DPYSL2 (Dihydropyrimidinase-related protein 2) in Homo sapiens [Q16555] (entries 1 to 256 of 1540)

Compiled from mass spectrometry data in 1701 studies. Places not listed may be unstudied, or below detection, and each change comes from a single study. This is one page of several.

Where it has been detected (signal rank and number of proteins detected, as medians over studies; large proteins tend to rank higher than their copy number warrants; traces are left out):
  prefrontal cortex  #2 of 1600 (3 studies, 2 to 10)
  hippocampal graft (Homo sapiens with Mus musculus)  #5 of 7600 (1 study)
  frontal cortex  #4 of 3500 (6 studies, 1 to 10)
  dorsolateral prefrontal cortex  #5 of 2800 (1 study)
  entorhinal cortex  #8 of 4800 (1 study)
  hippocampus  #8 of 4100 (4 studies, 7 to 9)
  induced neurons  #10 of 5900 (5 studies, 7 to 130)
  CA1 region of hippocampus  #10 of 5300 (1 study)
  brain  #9 of 3800 (7 studies, 3 to 18)
  occipital cortex  #9 of 3800 (1 study)
  cerebellum  #9 of 3700 (5 studies, 2 to 21)
  olfactory bulb  #8 of 3000 (2 studies, 8 to 9)
  cerebral cortex  #11 of 4600 (6 studies, 1 to 22)
  motor cortex  #9 of 3000 (1 study)
  parietal cortex  #10 of 3700 (1 study)
  brain parenchyma  #4 of 570 (1 study)
  glioblastoma tumor  #10 of 3100 (1 study)
  cortical neurons  #9 of 2200 (1 study)
  brainstem  #13 of 4000 (1 study)
  perirhinal cortex  #15 of 4900 (1 study)
  dentate gyrus  #15 of 4900 (1 study)
  temporal lobe  #14 of 3800 (1 study)
  medulla oblongata  #14 of 2900 (1 study)
  white matter  #12 of 2000 (6 studies, 8 to 29)
  ReN-derived astrocytes  #14 of 2300 (1 study)
  pluripotent stem cell-derived neurons  #19 of 4100 (1 study)
  medulloblastoma  #26 of 7700 (2 studies, 20 to 33)
  iPSC-derived midbrain dopaminergic neurons  #25 of 6800 (2 studies, 10 to 40)
  iPSC-derived dopaminergic neurons  #29 of 8800 (1 study)
  iPSC-derived cortical neurons  #23 of 5500 (2 studies, 2 to 44)
  COR-L24 cells  #29 of 8500 (1 study)
  cortical plate  #17 of 2600 (1 study)
  differentiated neural progenitor cells  #26 of 5900 (1 study)
  substantia nigra  #20 of 3200 (4 studies, 12 to 43)
  cortical organoids  #24 of 4800 (5 studies, 5 to 50)
  subplate  #10 of 830 (1 study)
  cerebellar white matter  #11 of 890 (1 study)
  midbrain organoids  #25 of 4400 (2 studies, 5 to 45)
  spinal cord  #11 of 820 (1 study)
  iPSC-derived neurons  #32 of 6800 (6 studies, 10 to 210)
  cerebellar cortex  #14 of 1100 (2 studies, 11 to 16)
  medulloblastoma tumor  #38 of 8300 (1 study)
  middle temporal gyrus  #25 of 3200 (1 study)
  striatum  #13 of 840 (1 study)
  differentiated neurons  #26 of 3200 (1 study)
  cultured adipocytes  #36 of 6000 (1 study)
  high-grade glioma  #28 of 3500 (2 studies, 21 to 34)
  sensorimotor cortex  #28 of 3200 (1 study)
  SK-N-BE(2) cells (Homo sapiens with Human alphaherpesvirus 3)  #37 of 5600 (1 study)
  dorsal subventricular zone  #15 of 770 (1 study)
  cerebral organoids  #41 of 5400 (9 studies, middle half 20 to 75)
  iPSC-derived neuronal cells  #52 of 7600 (1 study)
  brain capillary  #12 of 390 (1 study)
  Ewing sarcoma xenograft tumors (Homo sapiens with Mus musculus)  #46 of 5600 (1 study)
  retina  #40 of 4100 (2 studies, 28 to 51)
  pheochromocytoma cells  #40 of 3600 (1 study)
  enteroids  #53 of 6300 (1 study)
  brain organoids (Homo sapiens with Oropouche virus)  #49 of 5200 (1 study)
  ventricular zone  #35 of 2600 (1 study)
  RS4;11 cells  #54 of 5800 (1 study)
  skeletal muscle myotubes  #42 of 3400 (2 studies, 39 to 45)
  brown adipocytes  #40 of 3100 (1 study)
  neural retina  #21 of 810 (1 study)
  telencephalic organoids  #57 of 5900 (1 study)
  brainstem organoids  #41 of 3000 (1 study)
  glioblastoma  #44 of 3400 (8 studies, middle half 27 to 100)
  intestinal epithelial cell monolayers  #57 of 5500 (1 study)
  lateral ganglionic eminence  #22 of 770 (1 study)
  neural stem cell spheroids  #41 of 2600 (1 study)
  A673 cells  #63 of 5900 (2 studies, 22 to 100)
  cerebral arteries  #17 of 430 (1 study)
  frontal lobe  #46 of 3000 (1 study)
  internal thoracic artery endothelial cells  #47 of 3000 (1 study)
  lentoid bodies  #81 of 8700 (1 study)
  paraganglioma  #52 of 3500 (1 study)
  SK-N-BE(2) cells  #72 of 6600 (2 studies, 35 to 110)
  neural progenitor cells  #69 of 5700 (5 studies, 20 to 180)
  jejunal enteroids  #77 of 6700 (1 study)
  coronary artery smooth muscle cells  #60 of 3600 (2 studies, 43 to 76)
  temporal cortex  #70 of 4800 (2 studies, 57 to 83)
  iPSC-derived neural cells  #92 of 8300 (1 study)
  medial ganglionic eminence  #28 of 760 (1 study)
  cardiac fibroblasts  #58 of 3200 (2 studies, 44 to 71)
  meibomian gland carcinoma cells  #63 of 3800 (1 study)
  MD55A3 cells  #93 of 7700 (1 study)
  BT-549 cells  #82 of 5900 (4 studies, 32 to 110)
  monocyte-derived mature dendritic cells (Homo sapiens with Human alphaherpesvirus 2)  #67 of 3900 (1 study)
  testicular peritubular cells  #54 of 2600 (2 studies, 46 to 63)
  neurons  #82 of 5800 (1 study)
  skeletal muscle organoids  #33 of 920 (1 study)
  neural stem cells  #100 of 8400 (2 studies, 81 to 120)
  mature monocyte-derived dendritic cells  #68 of 3800 (1 study)
  KBM-7 cells  #96 of 7500 (1 study)
  Tig120 fibroblasts  #65 of 3500 (1 study)
  neuroblastoma cells  #44 of 1600 (3 studies, 28 to 53)
  double-positive cells  #85 of 5800 (1 study)
  NT2-D1 cells  #78 of 4800 (1 study)
  Purkinje cells  #67 of 3400 (1 study)
  Ewing sarcoma cells  #99 of 7300 (1 study)
  myospheres  #58 of 2500 (1 study)
  meninges  #62 of 2800 (2 studies, 26 to 97)
  skin mast cells  #65 of 2900 (1 study)
  epiretinal membrane  #41 of 1200 (1 study)
  placenta barrier model  #100 of 7000 (1 study)
  LS1034 cells  #110 of 7900 (1 study)
  HCA2 fibroblasts  #54 of 2000 (1 study)
  A549-ACE2 cells (Homo sapiens with Severe acute respiratory syndrome-related coronavirus)  #92 of 5700 (1 study)
  HFFF2 cells  #100 of 6700 (1 study)
  1321N1 cells  #130 of 11000 (1 study)
  SU-DIPGXIII cells  #64 of 2600 (1 study)
  skin fibroblasts  #80 of 3900 (10 studies, middle half 68 to 130)
  bone marrow stromal cells  #68 of 2800 (2 studies, 66 to 69)
  ALL-SIL cells  #73 of 3300 (1 study)
  LGG275 astrocytoma cells  #93 of 5300 (1 study)
  adipose tissue mast cells  #71 of 3000 (1 study)
  monocyte-derived mature dendritic cells (Homo sapiens with Human alphaherpesvirus 1)  #82 of 3900 (1 study)
  epithelium overlying fibroblastic foci  #66 of 2500 (1 study)
  patient-derived glioblastoma cells  #84 of 4100 (1 study)
  bone marrow stromal stem cells  #80 of 3700 (1 study)
  cancer-associated fibroblasts  #110 of 6700 (2 studies, 76 to 140)
  mature monocyte-derived dendritic cells (Homo sapiens with human herpesvirus 2)  #84 of 3800 (1 study)
  monocyte-derived mature dendritic cells  #86 of 3900 (1 study)
  anterior lens capsule  #100 of 5500 (1 study)
  mesangial cells  #120 of 6800 (1 study)
  MEL202 R625G-DEG cells  #120 of 7900 (1 study)
  cytotrophoblast progenitor cells  #76 of 2900 (1 study)
  SH-SY5Y cells  #120 of 7100 (16 studies, middle half 76 to 240)
  stem cell-derived islets  #97 of 4700 (1 study)
  bone marrow mesenchymal stromal cells  #99 of 4800 (2 studies, 86 to 110)
  iris  #75 of 2800 (1 study)
  EA.hy926 cells  #130 of 7900 (2 studies, 120 to 130)
  aortic smooth muscle cells  #100 of 5300 (1 study)
  alveoli  #54 of 1400 (1 study)
  BE(2)-C cells  #110 of 5400 (2 studies, 73 to 140)
  liver sinusoidal endothelial cells  #120 of 6800 (1 study)
  choroid plexus organoids  #120 of 6300 (1 study)
  HSB-2 cells  #85 of 3300 (1 study)
  mature monocyte-derived dendritic cells (Homo sapiens with human herpesvirus 1)  #91 of 3800 (1 study)
  Hs 578T cells  #110 of 5600 (2 studies, 92 to 130)
  pancreatic neuroendocrine neoplasm  #120 of 7000 (1 study)
  hepatic stellate cells  #120 of 6400 (1 study)
  WI-38 cells  #77 of 2500 (1 study)
  GSC456 glioblastoma stem cells  #130 of 7000 (1 study)
  cartilage chondrocytes  #88 of 3100 (1 study)
  pancreatic duct-like organoids  #110 of 5200 (2 studies, 95 to 130)
  MAST109 cells  #150 of 8700 (1 study)
  Mast97 cells  #150 of 8700 (1 study)
  SK-N-BE(2)-C cells  #110 of 4700 (1 study)
  HFFF-TERT fibroblasts  #140 of 6900 (2 studies, 110 to 160)
  iPSC-derived neural stem cells  #65 of 1500 (1 study)
  AsPC-1 cells  #110 of 4000 (3 studies, 59 to 170)
  iPSC-derived neural stem cells (Homo sapiens with Dengue virus)  #65 of 1500 (1 study)
  craniopharyngioma  #100 of 3600 (1 study)
  lung microvascular endothelial cells  #120 of 4600 (1 study)
  LX-2 cells  #150 of 7300 (2 studies, 120 to 170)
  trigeminal ganglion  #82 of 2300 (1 study)
  iPSC-derived myoblasts  #130 of 5700 (1 study)
  dermal lymphatic endothelial cells  #120 of 4600 (1 study)
  GAMG cells  #150 of 7000 (2 studies, 120 to 180)
  lung alveoli  #73 of 1700 (1 study)
  HFFF-TERT fibroblasts (Homo sapiens with human cytomegalovirus)  #140 of 5800 (1 study)
  LUHMES cells  #120 of 4700 (2 studies, 70 to 180)
  differentiated SH-SY5Y cells  #66 of 1300 (1 study)
  NB1 cells  #170 of 8300 (2 studies, 130 to 200)
  dental pulp stem cells  #120 of 4400 (1 study)
  LOUCY cells  #110 of 3600 (1 study)
  mature scar  #69 of 1400 (1 study)
  mammary epithelial and breast cancer cell lines  #120 of 4300 (1 study)
  BT12 cells  #90 of 2400 (1 study)
  right atrium  #140 of 5200 (2 studies)
  hTERT RPE-1 cells  #160 of 7100 (3 studies, 110 to 180)
  lung  #100 of 3100 (11 studies, middle half 72 to 140)
  HFFF-TERT fibroblasts (Homo sapiens with Vaccinia virus)  #160 of 6900 (2 studies, 150 to 170)
  iPSC-derived podocytes  #110 of 3400 (1 study)
  KM12SM cells  #160 of 6700 (1 study)
  KCNR cells  #180 of 8700 (1 study)
  trophectoderm stem cells  #110 of 3000 (1 study)
  osteoblasts  #160 of 7100 (1 study)
  articular chondrocytes  #120 of 4000 (2 studies, 120 to 130)
  cholangiocytes  #170 of 7500 (1 study)
  infrarenal aorta  #96 of 2300 (1 study)
  iPSC-derived astrocytes  #160 of 6800 (4 studies, 78 to 440)
  adrenal medulla  #98 of 2400 (1 study)
  inner limiting membrane  #52 of 670 (1 study)
  fibroblasts (Homo sapiens with human cytomegalovirus)  #160 of 6600 (1 study)
  fibroblastic foci  #90 of 2000 (2 studies, 71 to 110)
  gingival fibroblasts (Homo sapiens with Human alphaherpesvirus 1)  #150 of 5200 (1 study)
  aortic valve  #130 of 3800 (1 study)
  iPSC-derived astrocytes (Homo sapiens with JC polyomavirus)  #180 of 7600 (1 study)
  Burkitt lymphoma tumor  #140 of 4900 (1 study)
  meningioma  #68 of 1100 (3 studies, 28 to 81)
  synovial membrane  #180 of 7000 (1 study)
  Hs 766T cells  #100 of 2400 (2 studies)
  induced pluripotent stem cells  #180 of 7000 (20 studies, middle half 100 to 310)
  BT40 cells  #150 of 4600 (1 study)
  A549-hACE2 cells  #180 of 6700 (1 study)
  left atrium  #160 of 5300 (1 study)
  amygdala  #91 of 1700 (1 study)
  pancreatic stellate cells  #110 of 2600 (2 studies, 100 to 130)
  SK-N-SH cells  #130 of 3300 (1 study)
  iPSC-derived neural stem cells (Homo sapiens with Zika virus)  #86 of 1500 (1 study)
  colon organoids  #130 of 3300 (3 studies, 110 to 170)
  synovial fibroblasts  #100 of 2200 (3 studies, 38 to 340)
  IMR-32 cells  #130 of 3200 (1 study)
  vestibular schwannoma  #52 of 530 (1 study)
  CCRF-CEM cells  #140 of 3600 (1 study)
  cardiac endothelial cells  #210 of 8400 (1 study)
  H9 embryonic stem cells  #150 of 4600 (1 study)
  hESC-derived organoids  #190 of 7200 (1 study)
  A549-hACE2 cells (Homo sapiens with Severe acute respiratory syndrome coronavirus 2)  #190 of 6700 (1 study)
  coronary artery endothelial cells  #140 of 3900 (4 studies, 64 to 260)
  dermal fibroblasts  #170 of 5300 (10 studies, middle half 92 to 240)
  tumor  #180 of 6200 (1 study)
  adrenal gland  #180 of 6300 (3 studies, 150 to 220)
  KKU-100 cells  #26 of 130 (1 study)
  peripheral nerve  #49 of 450 (1 study)
  SK-N-SH cells (Homo sapiens with Japanese encephalitis virus)  #130 of 3200 (1 study)
  dermis  #98 of 1800 (2 studies, 55 to 140)
  iPSC-derived microglia  #160 of 4800 (4 studies, 81 to 250)
  dental pulp  #69 of 870 (1 study)
  endothelial cells  #120 of 2700 (2 studies, 100 to 140)
  embryoid bodies  #200 of 7200 (1 study)
  retinal pigment epithelium  #200 of 7100 (1 study)
  SK-N-SH cells (Homo sapiens with West Nile virus)  #140 of 3200 (1 study)
  MM.1S cells  #180 of 5600 (8 studies, middle half 170 to 390)
  sural nerve  #73 of 920 (1 study)
  pericytes  #200 of 6500 (1 study)
  mitral valve  #100 of 1900 (2 studies, 72 to 140)
  breast lobules  #74 of 900 (1 study)
  iPS cells  #140 of 3400 (5 studies, 66 to 400)
  SCC13 cells  #160 of 4400 (1 study)
  KARPAS-45 cells  #140 of 3400 (1 study)
  Hs68 cells  #85 of 1200 (1 study)
  NCI-H838 cells  #140 of 3100 (1 study)
  OCI-AML5 cells  #190 of 5900 (1 study)
  right ventricle myocardium  #130 of 2600 (1 study)
  lung adenocarcinoma  #180 of 4800 (2 studies, 150 to 200)
  fibroblasts (Homo sapiens with Murine respirovirus)  #220 of 7300 (1 study)
  glomerulus  #100 of 1600 (6 studies, 52 to 190)
  HepaRG cells  #120 of 2200 (3 studies, 110 to 170)
  NCH82 cells  #130 of 2600 (1 study)
  pancreatic β-like cell spheroids  #130 of 2400 (1 study)
  monocytes  #140 of 2900 (4 studies, 100 to 160)
  A549 cells (Homo sapiens with Severe acute respiratory syndrome coronavirus 2)  #170 of 4100 (4 studies, 94 to 180)
  monocytes (Homo sapiens with Zika virus)  #140 of 2800 (1 study)
  SUIT-2.028 cells  #110 of 1700 (1 study)
  SW480 and SW620 cells  #160 of 3700 (1 study)
  dermal interstitial fluid  #95 of 1300 (1 study)
  ARPE-19 cells  #220 of 6600 (2 studies, 200 to 230)
  TT cells  #240 of 8100 (1 study)
  KGN cells  #170 of 4100 (3 studies, 86 to 290)
  colon submucosa/wall  #150 of 3000 (1 study)
  HFF cells infected with parasites (Toxoplasma gondii with Homo sapiens)  #170 of 4000 (1 study)
  A549 cells  #210 of 6100 (32 studies, middle half 160 to 290)
  DU145 cells  #220 of 6200 (2 studies, 210 to 220)
  PSN1 cells  #260 of 8900 (1 study)